**si:ch73-131e21.5 (RAB1A, member RAS oncogene family a) in Danio rerio**

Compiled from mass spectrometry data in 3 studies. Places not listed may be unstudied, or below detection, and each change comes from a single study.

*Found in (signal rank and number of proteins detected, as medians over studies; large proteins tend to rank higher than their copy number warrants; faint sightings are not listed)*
  embryo  #2500 of 7700 (1 study)
  larval trunk  #2200 of 5700 (1 study)
  larva  #2600 of 6000 (1 study)